## LACC1 Purine nucleoside phosphorylase LACC1 in Homo sapiens

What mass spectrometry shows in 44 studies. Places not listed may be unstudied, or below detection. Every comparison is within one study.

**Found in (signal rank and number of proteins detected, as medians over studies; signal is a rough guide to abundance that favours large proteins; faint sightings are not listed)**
circulating osteoprogenitor cells; rank 330 of 2900 (1 study)
iPSC-derived macrophages; rank 1700 of 7200 (2 studies, 1500 to 2000)
microglia; rank 2000 of 7200 (1 study)
iPSC-derived microglia; rank 1900 of 6500 (3 studies, 1800 to 2200)
monocyte-derived macrophages; rank 1900 of 5700 (2 studies, 1700 to 2100)
cultured adipocytes; rank 2000 of 6000 (1 study)
macrophages; rank 1700 of 3900 (1 study)
coronary artery smooth muscle cells; rank 1700 of 3600 (2 studies, 1400 to 2000)
hepatic stellate cells; rank 2800 of 6400 (1 study)
THP-1 macrophages; rank 2700 of 5500 (4 studies, 2500 to 4100)
mesenchymal stem cells; rank 3200 of 7200 (2 studies, 2600 to 3700)
skeletal muscle myotubes; rank 2300 of 3400 (2 studies, 2200 to 2500)
bone marrow mesenchymal stem cells; rank 2600 of 4000 (1 study)
LP-1 cells; rank 3800 of 8100 (1 study)
OPM-2 cells; rank 4500 of 8100 (1 study)
SKM-1 cells; rank 3900 of 6000 (1 study)
Ramos cells; rank 4300 of 6600 (1 study)
THP-1 macrophages (Homo sapiens with Vaccinia virus); rank 4500 of 7200 (1 study)
head and neck squamous cell carcinoma tumor; rank 5600 of 9200 (1 study)
RKO cells; rank 5000 of 7300 (1 study)
SW1463 cells; rank 5600 of 8600 (1 study)
kidney tubular epithelial cells; rank 6100 of 9200 (1 study)
Merkel cell carcinoma xenograft tumor (Homo sapiens with Mus musculus); rank 7000 of 11000 (1 study)

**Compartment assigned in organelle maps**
nucleus; SGBS preadipocytes

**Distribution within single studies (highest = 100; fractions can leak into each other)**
BT-549 cells 100, MCF7 cells 66, HCC70 cells 59, HCC1937 cells 59, down to SK-BR-3 cells 24
SUM149PT cells 100, HCC38 cells 85, HCC1143 cells 84, BT-20 cells 75, down to T47D cells 50
BT-549 cells 100, MDA-MB-231 cells 84, HCC1599 cells 66, MDA-MB-468 cells 55, down to HCC2157 cells 34
MN-60 cells 100, TALL-104 cells 87, COG-LL-394h cells 64, Kasumi-10 cells 63, down to DND-41 cells 16

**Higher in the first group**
elesclomol with CuCl2 vs vehicle (DMSO) — human HT-1080 fibrosarcoma cells — 1.5x (n=3)
serum starvation (0.01% FBS, 1 day) vs complete medium — proliferative early-passage human IMR90 lung fibroblasts — 1.7x (n=3)
1000 nM PTN vs untreated — human iPSC-derived microglia-like cells — 1.5x (n=4)
palbociclib (7 days) vs DMSO, in serum-containing medium — human MDA-MB-231 breast cancer cells — 1.6x (n=2)
palbociclib (7 days) vs DMSO, serum-free medium for the last 24 h — human MDA-MB-231 breast cancer cells — 1.5x (n=3)
M2a (M-CSF, then IL-4 and IL-13) vs M1 (GM-CSF, then LPS and IFN-γ) — primary human monocyte-derived macrophages differentiated in vitro from blood CD14+ monocytes — quantified only in M2a (n=4)
M2c (M-CSF, then IL-10) vs M1 (GM-CSF, then LPS and IFN-γ) — primary human monocyte-derived macrophages differentiated in vitro from blood CD14+ monocytes — quantified only in M2c (n=4)
day 10 vs day 1 of differentiation, without IGF1 — primary human myotubes differentiated in culture from skeletal muscle myoblasts in serum-free medium — 1.8x (n=4)

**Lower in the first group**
DMAG-17 (3 days) vs untreated — proliferative early-passage human IMR90 lung fibroblasts — 1.5x (n=3)
iPSC 201B7 vs parental dermal fibroblasts — human induced pluripotent stem cells 201B7 vs human dermal fibroblasts HDF1388 in culture — quantified only in Fibroblasts (n=3)
co-culture with neural progenitor cells vs spheroids alone — human MCF-7 breast cancer cells FACS-sorted from 3D spheroids — 1.8x (n=4)
M1 polarization (LPS + IFN-gamma) vs M2 polarization (IL-4 + IL-13) — in vitro polarized macrophages derived from blood monocytes of healthy donors — 4.7x (n=3)
IGF1 supplementation vs none, day 3 of differentiation — primary human myotubes differentiated in culture from skeletal muscle myoblasts in serum-free medium — 1.6x (n=4)
IGF1 supplementation vs none, day 7 of differentiation — primary human myotubes differentiated in culture from skeletal muscle myoblasts in serum-free medium — 2x (n=4)
IGF1 supplementation vs none, day 8 of differentiation — primary human myotubes differentiated in culture from skeletal muscle myoblasts in serum-free medium — 2.1x (n=4)
IGF1 supplementation vs none, day 9 of differentiation — primary human myotubes differentiated in culture from skeletal muscle myoblasts in serum-free medium — 1.8x (n=4)
IGF1 supplementation vs none, day 10 of differentiation — primary human myotubes differentiated in culture from skeletal muscle myoblasts in serum-free medium — 2.2x (n=4)
MVA infection (12 h) vs mock-infected (12 h) — PMA-differentiated human THP-1 macrophages — 1.4x (n=2)
MVA infection with cytosine arabinoside (12 h) vs mock-infected (12 h) — PMA-differentiated human THP-1 macrophages — 1.3x (n=2)
2-bromopalmitate vs DMSO vehicle — PMA-differentiated human THP-1 macrophages stimulated with LPS and IFNγ for 3 h — 1.6x (n=3)

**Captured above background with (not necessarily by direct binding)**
3D spheres enriched for cancer stem cells vs adherent 2D culture — primary high-grade serous ovarian cancer cells derived from patient ascites and cultured ex vivo — 2.1x (n=10)

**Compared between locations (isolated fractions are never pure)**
nuclear vs cytoplasmic fraction, mock-infected — Homo sapiens foreskin fibroblasts — 5.6x higher (n=3)